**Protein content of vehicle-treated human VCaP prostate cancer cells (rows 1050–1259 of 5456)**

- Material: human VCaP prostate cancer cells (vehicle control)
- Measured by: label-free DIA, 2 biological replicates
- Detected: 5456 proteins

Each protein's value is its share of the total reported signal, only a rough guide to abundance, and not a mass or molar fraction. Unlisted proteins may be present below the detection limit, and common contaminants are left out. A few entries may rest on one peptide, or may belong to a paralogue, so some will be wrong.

- ARL8A, ADP-ribosylation factor-like protein 8A  0.017%
- ARPC2, Actin-related protein 2/3 complex subunit 2  0.017%
- ARPP19/ENSA, cAMP-regulated phosphoprotein 19  0.017%
- JUP/CTNNB1, Junction plakoglobin  0.017%
- TMX3, Protein disulfide-isomerase TMX3  0.017%
- GAPVD1, GTPase-activating protein and VPS9 domain-containing protein 1  0.017%
- KRAS, GTPase KRas  0.017%
- CBR3/CBR1, Carbonyl reductase [NADPH] 3  0.017%
- TBC1D15, TBC1 domain family member 15  0.017%
- SOAT1, Sterol O-acyltransferase 1  0.017%
- IARS2, Isoleucine--tRNA ligase, mitochondrial  0.017%
- PAK2, Serine/threonine-protein kinase PAK 2  0.017%
- GRK2, Beta-adrenergic receptor kinase 1  0.017%
- NAE1, NEDD8-activating enzyme E1 regulatory subunit  0.017%
- CHCHD3, MICOS complex subunit MIC19  0.017%
- ARL6IP5, PRA1 family protein 3  0.017%
- IQGAP2/IQGAP1, Ras GTPase-activating-like protein IQGAP2  0.017%
- PPM1G, Protein phosphatase 1G  0.017%
- FARSA, Phenylalanine--tRNA ligase alpha subunit  0.017%
- PTRHD1, Putative peptidyl-tRNA hydrolase PTRHD1  0.017%
- NT5DC1, 5'-nucleotidase domain-containing protein 1  0.017%
- PRPF31, U4/U6 small nuclear ribonucleoprotein Prp31  0.017%
- DYNC1LI1, Cytoplasmic dynein 1 light intermediate chain 1  0.017%
- PGM1, Phosphoglucomutase-1  0.017%
- TXNDC12, Thioredoxin domain-containing protein 12  0.017%
- NUP50, Nuclear pore complex protein Nup50  0.017%
- KLC1/KLC2, Kinesin light chain 1  0.017%
- FXR2/FXR1/FMR1, RNA-binding protein FXR2  0.017%
- ARPIN, Arpin  0.016%
- SAR1B/SAR1A, Small COPII coat GTPase SAR1B  0.016%
- ACAA2, 3-ketoacyl-CoA thiolase, mitochondrial  0.016%
- PRPS2, Ribose-phosphate pyrophosphokinase 2  0.016%
- DDX42, ATP-dependent RNA helicase DDX42  0.016%
- RAB8A, Ras-related protein Rab-8A  0.016%
- VPS26A, Vacuolar protein sorting-associated protein 26A  0.016%
- MGST1, Microsomal glutathione S-transferase 1  0.016%
- KIF5B, Kinesin-1 heavy chain  0.016%
- CHERP, Calcium homeostasis endoplasmic reticulum protein  0.016%
- MYBBP1A, Myb-binding protein 1A  0.016%
- GBE1, 1,4-alpha-glucan-branching enzyme  0.016%
- RAB5C, Ras-related protein Rab-5C  0.016%
- GSPT2, Eukaryotic peptide chain release factor GTP-binding subunit ERF3B  0.016%
- PSMC2, 26S proteasome regulatory subunit 7  0.016%
- RARS1, Arginine--tRNA ligase, cytoplasmic  0.016%
- ZMPSTE24, CAAX prenyl protease 1 homolog  0.016%
- SNX5, Sorting nexin-5  0.016%
- RPL37AP8/RPL37A, Putative ribosomal protein eL43-like  0.016%
- SNRPG/SNRPGP15, Small nuclear ribonucleoprotein G  0.016%
- RTN1, Reticulon-1  0.016%
- TCERG1, Transcription elongation regulator 1  0.016%
- PFDN2, Prefoldin subunit 2  0.016%
- TRAPPC3, Trafficking protein particle complex subunit 3  0.016%
- NPC2, NPC intracellular cholesterol transporter 2  0.016%
- ATP6V0C, V-type proton ATPase 16 kDa proteolipid subunit c  0.016%
- PPP6C, Serine/threonine-protein phosphatase 6 catalytic subunit  0.016%
- ARHGEF7, Rho guanine nucleotide exchange factor 7  0.016%
- AARS1, Alanine--tRNA ligase, cytoplasmic  0.016%
- DDAH1, N(G),N(G)-dimethylarginine dimethylaminohydrolase 1  0.016%
- HSDL2, Hydroxysteroid dehydrogenase-like protein 2  0.016%
- ARID1A, AT-rich interactive domain-containing protein 1A  0.016%
- SLC1A5, Neutral amino acid transporter B(0)  0.016%
- SMARCD2, SWI/SNF-related matrix-associated actin-dependent regulator of chromatin subfamily D member 2  0.016%
- ACTR1A/ACTR1B, Alpha-centractin  0.016%
- SSR4, Translocon-associated protein subunit delta  0.016%
- DRAP1, Dr1-associated corepressor  0.016%
- SNU13, NHP2-like protein 1  0.016%
- PLPP1, Phospholipid phosphatase 1  0.016%
- PSMC6, 26S proteasome regulatory subunit 10B  0.016%
- IPO7, Importin-7  0.016%
- ALDH18A1, Delta-1-pyrroline-5-carboxylate synthase  0.016%
- CNOT3, CCR4-NOT transcription complex subunit 3  0.016%
- GGH, Gamma-glutamyl hydrolase  0.016%
- PRKAA1, 5'-AMP-activated protein kinase catalytic subunit alpha-1  0.016%
- ELAPOR1, Endosome/lysosome-associated apoptosis and autophagy regulator 1  0.016%
- GRPEL1, GrpE protein homolog 1, mitochondrial  0.016%
- SEC61B, Protein transport protein Sec61 subunit beta  0.016%
- SCCPDH, Saccharopine dehydrogenase-like oxidoreductase  0.016%
- RBM4/RBM4B, RNA-binding protein 4  0.016%
- CRAT, Carnitine O-acetyltransferase  0.016%
- TUT4, Terminal uridylyltransferase 4  0.016%
- LTA4H, Leukotriene A-4 hydrolase  0.016%
- RBM8A, RNA-binding protein 8A  0.015%
- MRPL9, Large ribosomal subunit protein bL9m  0.015%
- HINT2, Adenosine 5'-monophosphoramidase HINT2  0.015%
- NUDT19, Acyl-coenzyme A diphosphatase NUDT19  0.015%
- EIF3B, Eukaryotic translation initiation factor 3 subunit B  0.015%
- IK, Protein Red  0.015%
- YARS1, Tyrosine--tRNA ligase, cytoplasmic  0.015%
- HNRNPH2, Heterogeneous nuclear ribonucleoprotein H2  0.015%
- DPM1, Dolichol-phosphate mannosyltransferase subunit 1  0.015%
- KDELR1, ER lumen protein-retaining receptor 1  0.015%
- TIMM44, Mitochondrial import inner membrane translocase subunit TIM44  0.015%
- NAPRT, Nicotinate phosphoribosyltransferase  0.015%
- NDUFB6, NADH dehydrogenase [ubiquinone] 1 beta subcomplex subunit 6  0.015%
- ARL3, ADP-ribosylation factor-like protein 3  0.015%
- APMAP, Adipocyte plasma membrane-associated protein  0.015%
- UGGT1, UDP-glucose:glycoprotein glucosyltransferase 1  0.015%
- CCNK, Cyclin-K  0.015%
- UBAP2L, Ubiquitin-associated protein 2-like  0.015%
- STK39, STE20/SPS1-related proline-alanine-rich protein kinase  0.015%
- QARS1, Glutamine--tRNA ligase  0.015%
- MRPL21, Large ribosomal subunit protein bL21m  0.015%
- FLII, Protein flightless-1 homolog  0.015%
- KPNA6, Importin subunit alpha-7  0.015%
- ZRANB2, Zinc finger Ran-binding domain-containing protein 2  0.015%
- STT3A, Dolichyl-diphosphooligosaccharide--protein glycosyltransferase subunit STT3A  0.015%
- TSPO, Translocator protein  0.015%
- LAMTOR1, Ragulator complex protein LAMTOR1  0.015%
- PLCB3, 1-phosphatidylinositol 4,5-bisphosphate phosphodiesterase beta-3  0.015%
- THOP1, Thimet oligopeptidase  0.015%
- HSPA4L, Heat shock 70 kDa protein 4L  0.015%
- IAH1, Isoamyl acetate-hydrolyzing esterase 1 homolog  0.015%
- ME3/ME2, NADP-dependent malic enzyme, mitochondrial  0.015%
- ACBD3, Golgi resident protein GCP60  0.015%
- OCLN, Occludin  0.015%
- ATP6V1B2, V-type proton ATPase subunit B, brain isoform  0.015%
- PSPH, Phosphoserine phosphatase  0.015%
- MGST3, Glutathione S-transferase 3, mitochondrial  0.015%
- DHCR24, Delta(24)-sterol reductase  0.015%
- RAD23A, UV excision repair protein RAD23 homolog A  0.015%
- CST3, Cystatin-C  0.015%
- EIF3G, Eukaryotic translation initiation factor 3 subunit G  0.015%
- HNRNPLL, Heterogeneous nuclear ribonucleoprotein L-like  0.015%
- PGAM5, Serine/threonine-protein phosphatase PGAM5, mitochondrial  0.015%
- FAM98B, Protein FAM98B  0.015%
- DNPEP, Aspartyl aminopeptidase  0.015%
- GNAI3/GNAI2/GNAI1/…, Guanine nucleotide-binding protein G(i) subunit alpha-3  0.015%
- CLIC4, Chloride intracellular channel protein 4  0.015%
- NDUFA10, NADH dehydrogenase [ubiquinone] 1 alpha subcomplex subunit 10, mitochondrial  0.015%
- MRPL13, Large ribosomal subunit protein uL13m  0.015%
- CISD1, CDGSH iron-sulfur domain-containing protein 1  0.015%
- GMFB, Glia maturation factor beta  0.015%
- PRKAR1A, cAMP-dependent protein kinase type I-alpha regulatory subunit  0.014%
- BLVRA, Biliverdin reductase A  0.014%
- RANGAP1, Ran GTPase-activating protein 1  0.014%
- FKBP8, Peptidyl-prolyl cis-trans isomerase FKBP8  0.014%
- U2SURP, U2 snRNP-associated SURP motif-containing protein  0.014%
- TPP2, Tripeptidyl-peptidase 2  0.014%
- HDAC1, Histone deacetylase 1  0.014%
- NAXE, NAD(P)H-hydrate epimerase  0.014%
- MT-ATP6, ATP synthase F(0) complex subunit a  0.014%
- PRPF6, Pre-mRNA-processing factor 6  0.014%
- KGD4, Alpha-ketoglutarate dehydrogenase component 4  0.014%
- KATNAL2, Katanin p60 ATPase-containing subunit A-like 2  0.014%, seen in 1 of 2
- MTX2, Metaxin-2  0.014%
- PITRM1, Presequence protease, mitochondrial  0.014%
- LEMD2, LEM domain-containing protein 2  0.014%
- GNS, N-acetylglucosamine-6-sulfatase  0.014%
- TMEM245, Transmembrane protein 245  0.014%
- SF3A2, Splicing factor 3A subunit 2  0.014%
- DBI, Acyl-CoA-binding protein  0.014%
- AK1, Adenylate kinase isoenzyme 1  0.014%
- PYCR2, Pyrroline-5-carboxylate reductase 2  0.014%
- ANXA11, Annexin A11  0.014%
- BLTP2, Bridge-like lipid transfer protein family member 2  0.014%
- AP2M1, AP-2 complex subunit mu  0.014%
- TBL1Y/TBL1XR1/TBL1X, F-box-like/WD repeat-containing protein TBL1Y  0.014%
- TIA1/TIAL1, Cytotoxic granule associated RNA binding protein TIA1  0.014%
- ISOC2, Isochorismatase domain-containing protein 2  0.014%
- HDAC3, Histone deacetylase 3  0.014%
- DNAJB1/DNAJB4, DnaJ homolog subfamily B member 1  0.014%
- DDAH2, Putative hydrolase DDAH2  0.014%
- WDR77, Methylosome protein WDR77  0.014%
- ARF6, ADP-ribosylation factor 6  0.014%
- UBXN4, UBX domain-containing protein 4  0.014%
- FAS, Tumor necrosis factor receptor superfamily member 6  0.014%
- LAP3, Cytosol aminopeptidase  0.014%
- BSG, Basigin  0.014%
- PSMB3, Proteasome subunit beta type-3  0.014%
- MRPL40, Large ribosomal subunit protein mL40  0.014%
- AP1M1/AP1M2, AP-1 complex subunit mu-1  0.014%
- HARS2/HARS1, Histidine--tRNA ligase, mitochondrial  0.014%
- NRAS/KRAS/HRAS, GTPase NRas  0.014%
- PICALM, Phosphatidylinositol-binding clathrin assembly protein  0.014%
- SUPT5H, Transcription elongation factor SPT5  0.014%
- EIF1B/EIF1, Eukaryotic translation initiation factor 1b  0.014%
- SRSF5, Serine/arginine-rich splicing factor 5  0.014%
- MRPS30, Large ribosomal subunit protein mL65  0.014%
- MARS1, Methionine--tRNA ligase, cytoplasmic  0.014%
- SART1, U4/U6.U5 tri-snRNP-associated protein 1  0.014%
- PSMC1, 26S proteasome regulatory subunit 4  0.014%
- PDS5B, Sister chromatid cohesion protein PDS5 homolog B  0.014%
- SNCG, Gamma-synuclein  0.014%
- LSM8, U6 snRNA-associated Sm-like protein LSm8  0.014%
- PRMT5, Protein arginine N-methyltransferase 5  0.014%
- CHORDC1, Cysteine and histidine-rich domain-containing protein 1  0.014%
- DNM1L, Dynamin-1-like protein  0.014%
- MIA3, Transport and Golgi organization protein 1 homolog  0.014%
- TBL2, Transducin beta-like protein 2  0.014%
- POLE3, DNA polymerase epsilon subunit 3  0.014%
- SCFD1, Sec1 family domain-containing protein 1  0.014%
- MT-ND1, NADH-ubiquinone oxidoreductase chain 1  0.014%
- SEC23B, Protein transport protein Sec23B  0.014%
- TP53BP1, TP53-binding protein 1  0.014%
- EIF3M, Eukaryotic translation initiation factor 3 subunit M  0.014%
- MEPCE, 7SK snRNA methylphosphate capping enzyme  0.014%
- SART3, Spliceosome associated factor 3, U4/U6 recycling protein  0.014%
- HM13, Signal peptide peptidase  0.014%
- SMC1A, Structural maintenance of chromosomes protein 1A  0.014%
- TST, Thiosulfate sulfurtransferase  0.014%
- ALDOC, Fructose-bisphosphate aldolase C  0.014%
- LETM1, Mitochondrial proton/calcium exchanger protein  0.014%
- SRPRB, Signal recognition particle receptor subunit beta  0.014%
- UCHL5, Ubiquitin carboxyl-terminal hydrolase isozyme L5  0.013%
- ELOB, Elongin-B  0.013%
- PSMA2, Proteasome subunit alpha type-2  0.013%
- ITGB1, Integrin beta-1  0.013%
- MRPL28, Large ribosomal subunit protein bL28m  0.013%
- ABHD11, sn-1-specific diacylglycerol lipase ABHD11  0.013%
- MACROD1, ADP-ribose glycohydrolase MACROD1  0.013%